Proteome of Saccharomyces cerevisiae with ssrA-tagged Acc1 and uninduced ClpXP protease [1-177 of 3197]

Acetyl-CoA carboxylase (Acc1) makes malonyl-CoA, the building block for fatty acid synthesis, and is essential for growth. Here Acc1 was given a C-terminal ssrA tag so that it can be degraded by a bacterial ClpXP protease placed under a doxycycline-inducible Tet-On promoter. Cells were grown on glucose in synthetic defined medium and sampled without doxycycline, before any induction.

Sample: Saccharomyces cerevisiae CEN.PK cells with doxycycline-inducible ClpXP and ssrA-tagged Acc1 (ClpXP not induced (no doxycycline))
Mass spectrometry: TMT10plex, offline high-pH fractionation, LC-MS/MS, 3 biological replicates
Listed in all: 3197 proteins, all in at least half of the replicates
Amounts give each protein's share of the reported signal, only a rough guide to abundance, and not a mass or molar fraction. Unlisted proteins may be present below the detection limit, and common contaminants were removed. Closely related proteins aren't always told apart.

| rank | symbol | accession | name | abundance (%) | found in |
| --- | --- | --- | --- | --- | --- |
| 1 | TEF1 | P02994 | Elongation factor 1-alpha | 1.7 | 3/3 |
| 2 | RPS3 | P05750 | Small ribosomal subunit protein uS3 | 0.82 | 3/3 |
| 3 | CDC19 | P00549 | Pyruvate kinase 1 | 0.78 | 3/3 |
| 4 | RPS4A | P0CX35 | Small ribosomal subunit protein eS4A | 0.77 | 3/3 |
| 5 | RPL3 | P14126 | Large ribosomal subunit protein uL3 | 0.74 | 3/3 |
| 6 | EFT1 | P32324 | Elongation factor 2 | 0.72 | 3/3 |
| 7 | YEF3 | P16521 | Elongation factor 3A | 0.67 | 3/3 |
| 8 | GDH1 | P07262 | NADP-specific glutamate dehydrogenase 1 | 0.6 | 3/3 |
| 9 | SAH1 | P39954 | Adenosylhomocysteinase | 0.56 | 3/3 |
| 10 | RPP0 | P05317 | Large ribosomal subunit protein uL10 | 0.5 | 3/3 |
| 11 | RPL20A | P0CX23 | Large ribosomal subunit protein eL20A | 0.49 | 3/3 |
| 12 | RPL1A | P0CX43 | Large ribosomal subunit protein uL1A | 0.48 | 3/3 |
| 13 | RPL16B | P26785 | Large ribosomal subunit protein uL13B | 0.44 | 3/3 |
| 14 | SHM2 | P37291 | Serine hydroxymethyltransferase, cytosolic | 0.43 | 3/3 |
| 15 | TPI1 | P00942 | Triosephosphate isomerase | 0.42 | 3/3 |
| 16 | RPL35A | P0CX84 | Large ribosomal subunit protein uL29A | 0.41 | 3/3 |
| 17 | ACC1 | Q00955 | Acetyl-CoA carboxylase | 0.4 | 3/3 |
| 18 | RPS16A | P0CX51 | Small ribosomal subunit protein uS9A | 0.39 | 3/3 |
| 19 | RPS20 | P38701 | Small ribosomal subunit protein uS10 | 0.39 | 3/3 |
| 20 | ASC1 | P38011 | Small ribosomal subunit protein RACK1 | 0.39 | 3/3 |
| 21 | RPS5 | P26783 | Small ribosomal subunit protein uS7 | 0.39 | 3/3 |
| 22 | RPS11A | P0CX47 | Small ribosomal subunit protein uS17A | 0.37 | 3/3 |
| 23 | PGK1 | P00560 | Phosphoglycerate kinase | 0.37 | 3/3 |
| 24 | GPM1 | P00950 | Phosphoglycerate mutase 1 | 0.37 | 3/3 |
| 25 | ADH1 | P00330 | Alcohol dehydrogenase 1 | 0.37 | 3/3 |
| 26 | MET6 | P05694 | 5-methyltetrahydropteroyltriglutamate--homocysteine methyltransferase | 0.37 | 3/3 |
| 27 | PGI1 | P12709 | Glucose-6-phosphate isomerase | 0.36 | 3/3 |
| 28 | RPS18A | P0CX55 | Small ribosomal subunit protein uS13A | 0.35 | 3/3 |
| 29 | RPL18A | P0CX49 | Large ribosomal subunit protein eL18A | 0.35 | 3/3 |
| 30 | HYP2 | P23301 | Eukaryotic translation initiation factor 5A-1 | 0.35 | 3/3 |
| 31 | BFR1 | P38934 | Nuclear segregation protein BFR1 | 0.35 | 3/3 |
| 32 | RPL11A | P0C0W9 | Large ribosomal subunit protein uL5A | 0.34 | 3/3 |
| 33 | RPL13B | P40212 | Large ribosomal subunit protein eL13B | 0.33 | 3/3 |
| 34 | SCP160 | P06105 | Protein SCP160 | 0.33 | 3/3 |
| 35 | URA2 | P07259 | Multifunctional protein URA2 | 0.32 | 3/3 |
| 36 | ALA1 | P40825 | Alanine--tRNA ligase, mitochondrial | 0.31 | 3/3 |
| 37 | RPL30 | P14120 | Large ribosomal subunit protein eL30 | 0.31 | 3/3 |
| 38 | RPL10 | P41805 | Large ribosomal subunit protein uL16 | 0.3 | 3/3 |
| 39 | TKL1 | P23254 | Transketolase 1 | 0.3 | 3/3 |
| 40 | FAS1 | P07149 | Fatty acid synthase subunit beta | 0.3 | 3/3 |
| 41 | CDC60 | P26637 | Leucine--tRNA ligase, cytoplasmic | 0.3 | 3/3 |
| 42 | GUS1 | P46655 | Glutamate--tRNA ligase, cytoplasmic | 0.29 | 3/3 |
| 43 | TAL1 | P15019 | Transaldolase | 0.29 | 3/3 |
| 44 | SSE1 | P32589 | Heat shock protein homolog SSE1 | 0.29 | 3/3 |
| 45 | TIF1 | P10081 | ATP-dependent RNA helicase eIF4A | 0.29 | 3/3 |
| 46 | MET17 | P06106 | Homocysteine/cysteine synthase | 0.28 | 3/3 |
| 47 | PFK1 | P16861 | ATP-dependent 6-phosphofructokinase subunit alpha | 0.28 | 3/3 |
| 48 | FAS2 | P19097 | Fatty acid synthase subunit alpha | 0.28 | 3/3 |
| 49 | RPS25B | P0C0T4 | Small ribosomal subunit protein eS25B | 0.28 | 3/3 |
| 50 | GND1 | P38720 | 6-phosphogluconate dehydrogenase, decarboxylating 1 | 0.27 | 3/3 |
| 51 | IPP1 | P00817 | Inorganic pyrophosphatase | 0.27 | 3/3 |
| 52 | GRS1 | P38088 | Glycine--tRNA ligase 1, mitochondrial | 0.26 | 3/3 |
| 53 | RPS24A | P0CX31 | Small ribosomal subunit protein eS24A | 0.26 | 3/3 |
| 54 | RRP5 | Q05022 | rRNA biogenesis protein RRP5 | 0.26 | 3/3 |
| 55 | RPS19A | P07280 | Small ribosomal subunit protein eS19A | 0.26 | 3/3 |
| 56 | TEF4 | P36008 | Elongation factor 1-gamma 2 | 0.25 | 3/3 |
| 57 | GLT1 | Q12680 | Glutamate synthase [NADH] | 0.25 | 3/3 |
| 58 | EGD2 | P38879 | Nascent polypeptide-associated complex subunit alpha | 0.25 | 3/3 |
| 59 | RPG1 | P38249 | Eukaryotic translation initiation factor 3 subunit A | 0.25 | 3/3 |
| 60 | RPS15 | Q01855 | Small ribosomal subunit protein uS19 | 0.25 | 3/3 |
| 61 | HOM6 | P31116 | Homoserine dehydrogenase | 0.25 | 3/3 |
| 62 | RPL28 | P02406 | Large ribosomal subunit protein uL15 | 0.25 | 3/3 |
| 63 | RPS6A | P0CX37 | Small ribosomal subunit protein eS6A | 0.24 | 3/3 |
| 64 | RPL12A | P0CX53 | Large ribosomal subunit protein uL11A | 0.24 | 3/3 |
| 65 | OLA1 | P38219 | Obg-like ATPase 1 | 0.24 | 3/3 |
| 66 | RPL16A | P26784 | Large ribosomal subunit protein uL13A | 0.24 | 3/3 |
| 67 | RPS8A | P0CX39 | Small ribosomal subunit protein eS8A | 0.24 | 3/3 |
| 68 | RPL6A | Q02326 | Large ribosomal subunit protein eL6A | 0.24 | 3/3 |
| 69 | STI1 | P15705 | Heat shock protein STI1 | 0.24 | 3/3 |
| 70 | ERG20 | P08524 | Farnesyl pyrophosphate synthase | 0.24 | 3/3 |
| 71 | GCN1 | P33892 | eIF-2-alpha kinase activator GCN1 | 0.24 | 3/3 |
| 72 | ACS2 | P52910 | Acetyl-coenzyme A synthetase 2 | 0.23 | 3/3 |
| 73 | RPL6B | P05739 | Large ribosomal subunit protein eL6B | 0.23 | 3/3 |
| 74 | GLN4 | P13188 | Glutamine--tRNA ligase | 0.23 | 3/3 |
| 75 | TMA19 | P35691 | Translationally-controlled tumor protein homolog | 0.23 | 3/3 |
| 76 | NPT1 | P39683 | Nicotinate phosphoribosyltransferase | 0.23 | 3/3 |
| 77 | NOP58 | Q12499 | Nucleolar protein 58 | 0.22 | 3/3 |
| 78 | RPL34B | P40525 | Large ribosomal subunit protein eL34B | 0.22 | 3/3 |
| 79 | RPL2A | P0CX45 | Large ribosomal subunit protein uL2A | 0.22 | 3/3 |
| 80 | ARG1 | P22768 | Argininosuccinate synthase | 0.22 | 3/3 |
| 81 | SUP35 | P05453 | Eukaryotic peptide chain release factor GTP-binding subunit | 0.22 | 3/3 |
| 82 | TYS1 | P36421 | Tyrosine--tRNA ligase, cytoplasmic | 0.21 | 3/3 |
| 83 | VMA1 | P17255 | V-type proton ATPase catalytic subunit A | 0.21 | 3/3 |
| 84 | RPL32 | P38061 | Large ribosomal subunit protein eL32 | 0.21 | 3/3 |
| 85 | SSB2 | P40150 | Ribosome-associated molecular chaperone SSB2 | 0.21 | 2/3 |
| 86 | THS1 | P04801 | Threonine--tRNA ligase, cytoplasmic | 0.21 | 3/3 |
| 87 | CPA2 | P03965 | Carbamoyl phosphate synthase arginine-specific large chain | 0.21 | 3/3 |
| 88 | GCD11 | P32481 | Eukaryotic translation initiation factor 2 subunit gamma | 0.2 | 3/3 |
| 89 | PET9 | P18239 | ADP,ATP carrier protein 2 | 0.2 | 3/3 |
| 90 | RPL27A | P0C2H6 | Large ribosomal subunit protein eL27A | 0.2 | 3/3 |
| 91 | HSP104 | P31539 | Heat shock protein 104 | 0.2 | 3/3 |
| 92 | KRS1 | P15180 | Lysine--tRNA ligase, cytoplasmic | 0.2 | 3/3 |
| 93 | RLI1 | Q03195 | Translation initiation factor RLI1 | 0.2 | 3/3 |
| 94 | RPS10B | P46784 | Small ribosomal subunit protein eS10B | 0.19 | 3/3 |
| 95 | RPA190 | P10964 | DNA-directed RNA polymerase I subunit RPA190 | 0.19 | 3/3 |
| 96 | RPL23A | P0CX41 | Large ribosomal subunit protein uL14A | 0.19 | 3/3 |
| 97 | RPL25 | P04456 | Large ribosomal subunit protein uL23 | 0.19 | 3/3 |
| 98 | RPS13 | P05756 | Small ribosomal subunit protein uS15 | 0.19 | 3/3 |
| 99 | MET5 | P47169 | Sulfite reductase [NADPH] subunit beta | 0.18 | 3/3 |
| 100 | RPS2 | P25443 | Small ribosomal subunit protein uS5 | 0.18 | 3/3 |
| 101 | VAS1 | P07806 | Valine--tRNA ligase, mitochondrial | 0.18 | 3/3 |
| 102 | YPT1 | P01123 | GTP-binding protein YPT1 | 0.18 | 3/3 |
| 103 | ILS1 | P09436 | Isoleucine--tRNA ligase, cytoplasmic | 0.18 | 3/3 |
| 104 | DLD3 | P39976 | D-2-hydroxyglutarate--pyruvate transhydrogenase DLD3 | 0.18 | 3/3 |
| 105 | XRN1 | P22147 | 5'-3' exoribonuclease 1 | 0.18 | 3/3 |
| 106 | RPL38 | P49167 | Large ribosomal subunit protein eL38 | 0.18 | 3/3 |
| 107 | PFK2 | P16862 | ATP-dependent 6-phosphofructokinase subunit beta | 0.17 | 3/3 |
| 108 | RPS27A | P35997 | Small ribosomal subunit protein eS27A | 0.17 | 3/3 |
| 109 | PAB1 | P04147 | Polyadenylate-binding protein, cytoplasmic and nuclear | 0.17 | 3/3 |
| 110 | RPS23A | P0CX29 | Small ribosomal subunit protein uS12A | 0.17 | 3/3 |
| 111 | LYS2 | P07702 | L-2-aminoadipate reductase | 0.17 | 3/3 |
| 112 | SPF1 | P39986 | Endoplasmic reticulum transmembrane helix translocase | 0.17 | 3/3 |
| 113 | RPL5 | P26321 | Large ribosomal subunit protein uL18 | 0.17 | 3/3 |
| 114 | ADE4 | P04046 | Amidophosphoribosyltransferase | 0.17 | 3/3 |
| 115 | GGC1 | P38988 | Mitochondrial GTP/GDP carrier protein 1 | 0.17 | 3/3 |
| 116 | ALD6 | P54115 | Magnesium-activated aldehyde dehydrogenase, cytosolic | 0.17 | 3/3 |
| 117 | HXK2 | P04807 | Hexokinase-2 | 0.16 | 3/3 |
| 118 | NSR1 | P27476 | Nuclear localization sequence-binding protein | 0.16 | 3/3 |
| 119 | STM1 | P39015 | Suppressor protein STM1 | 0.16 | 3/3 |
| 120 | NOC2 | P39744 | Nucleolar complex protein 2 | 0.16 | 3/3 |
| 121 | ERG13 | P54839 | Hydroxymethylglutaryl-CoA synthase | 0.16 | 3/3 |
| 122 | MBF1 | O14467 | Multiprotein-bridging factor 1 | 0.16 | 3/3 |
| 123 | RPL21A | Q02753 | Large ribosomal subunit protein eL21A | 0.16 | 3/3 |
| 124 | YDR341C | Q05506 | Arginine--tRNA ligase, cytoplasmic | 0.15 | 3/3 |
| 125 | CPR6 | P53691 | Peptidyl-prolyl cis-trans isomerase CPR6 | 0.15 | 3/3 |
| 126 | ILV5 | P06168 | Ketol-acid reductoisomerase, mitochondrial | 0.15 | 3/3 |
| 127 | NOG1 | Q02892 | Nucleolar GTP-binding protein 1 | 0.15 | 3/3 |
| 128 | RPS1B | P23248 | Small ribosomal subunit protein eS1B | 0.15 | 3/3 |
| 129 | PMA1 | P05030 | Plasma membrane ATPase 1 | 0.15 | 3/3 |
| 130 | ZUO1 | P32527 | Zuotin | 0.15 | 3/3 |
| 131 | TRP5 | P00931 | Tryptophan synthase | 0.15 | 3/3 |
| 132 | PRT1 | P06103 | Eukaryotic translation initiation factor 3 subunit B | 0.14 | 3/3 |
| 133 | RPS28B | P0C0X0 | Small ribosomal subunit protein eS28B | 0.14 | 3/3 |
| 134 | SSB1 | P11484 | Ribosome-associated molecular chaperone SSB1 | 0.14 | 2/3 |
| 135 | LEU1 | P07264 | 3-isopropylmalate dehydratase | 0.14 | 3/3 |
| 136 | GSP1 | P32835 | GTP-binding nuclear protein GSP1/CNR1 | 0.14 | 3/3 |
| 137 | MET10 | P39692 | Sulfite reductase [NADPH] flavoprotein component | 0.14 | 3/3 |
| 138 | HHF1 | P02309 | Histone H4 | 0.14 | 3/3 |
| 139 | TIF4631 | P39935 | Eukaryotic initiation factor 4F subunit p150 | 0.14 | 3/3 |
| 140 | ADE12 | P80210 | Adenylosuccinate synthetase | 0.14 | 3/3 |
| 141 | RPS1A | P33442 | Small ribosomal subunit protein eS1A | 0.14 | 3/3 |
| 142 | NAT1 | P12945 | N-terminal acetyltransferase A complex subunit NAT1 | 0.14 | 3/3 |
| 143 | SUI2 | P20459 | Eukaryotic translation initiation factor 2 subunit alpha | 0.14 | 3/3 |
| 144 | DPS1 | P04802 | Aspartate--tRNA ligase, cytoplasmic | 0.14 | 3/3 |
| 145 | SUB2 | Q07478 | ATP-dependent RNA helicase SUB2 | 0.14 | 3/3 |
| 146 | ZEO1 | Q08245 | Protein ZEO1 | 0.14 | 3/3 |
| 147 | HIS4 | P00815 | Histidine biosynthesis trifunctional protein | 0.14 | 3/3 |
| 148 | NOP1 | P15646 | rRNA 2'-O-methyltransferase fibrillarin | 0.13 | 3/3 |
| 149 | LYS12 | P40495 | Homoisocitrate dehydrogenase, mitochondrial | 0.13 | 3/3 |
| 150 | HCR1 | Q05775 | Eukaryotic translation initiation factor 3 subunit J | 0.13 | 3/3 |
| 151 | RPS17A | P02407 | Small ribosomal subunit protein eS17A | 0.13 | 3/3 |
| 152 | YMR226C | Q05016 | NADP-dependent 3-hydroxy acid dehydrogenase | 0.13 | 3/3 |
| 153 | YGR054W | P53235 | Eukaryotic translation initiation factor 2A | 0.13 | 3/3 |
| 154 | RPS7A | P26786 | Small ribosomal subunit protein eS7A | 0.13 | 3/3 |
| 155 | WRS1 | Q12109 | Tryptophan--tRNA ligase, cytoplasmic | 0.13 | 3/3 |
| 156 | ARO1 | P08566 | Pentafunctional AROM polypeptide | 0.13 | 3/3 |
| 157 | HIS1 | P00498 | ATP phosphoribosyltransferase | 0.13 | 3/3 |
| 158 | NIP1 | P32497 | Eukaryotic translation initiation factor 3 subunit C | 0.12 | 3/3 |
| 159 | YRA1 | Q12159 | RNA annealing protein YRA1 | 0.12 | 3/3 |
| 160 | COP1 | P53622 | Coatomer subunit alpha | 0.12 | 3/3 |
| 161 | CDC39 | P25655 | General negative regulator of transcription subunit 1 | 0.12 | 3/3 |
| 162 | PYP1 | P53981 | Polyol phosphate phosphatase PYP1 | 0.12 | 3/3 |
| 163 | MDN1 | Q12019 | Midasin | 0.12 | 3/3 |
| 164 | AHP1 | P38013 | Peroxiredoxin AHP1 | 0.12 | 3/3 |
| 165 | SQT1 | P35184 | Ribosome assembly protein SQT1 | 0.12 | 3/3 |
| 166 | NOP56 | Q12460 | Nucleolar protein 56 | 0.12 | 3/3 |
| 167 | GPP1 | P41277 | Glycerol-1-phosphate phosphohydrolase 1 | 0.12 | 3/3 |
| 168 | VMA4 | P22203 | V-type proton ATPase subunit E | 0.12 | 3/3 |
| 169 | RPL37A | P49166 | Large ribosomal subunit protein eL37A | 0.12 | 3/3 |
| 170 | UTP20 | P35194 | U3 small nucleolar RNA-associated protein 20 | 0.12 | 3/3 |
| 171 | KAR2 | P16474 | Endoplasmic reticulum chaperone BiP | 0.12 | 3/3 |
| 172 | HTS1 | P07263 | Histidine--tRNA ligase, mitochondrial | 0.12 | 3/3 |
| 173 | NEW1 | Q08972 | [NU+] prion formation protein 1 | 0.11 | 3/3 |
| 174 | GLN1 | P32288 | Glutamine synthetase | 0.11 | 3/3 |
| 175 | SSH1 | P38353 | Sec sixty-one protein homolog | 0.11 | 3/3 |
| 176 | SSC1 | P0CS90 | Import motor subunit, mitochondrial | 0.11 | 3/3 |
| 177 | LPD1 | P09624 | Dihydrolipoyl dehydrogenase, mitochondrial | 0.11 | 3/3 |

Acc1 itself ranks among the most abundant proteins even with its tag, which fits the protease not acting until it is induced. The fatty acid synthase subunits FAS1 and FAS2, which use Acc1's product, are also near the top. Above them sit the usual translation and glycolytic proteins.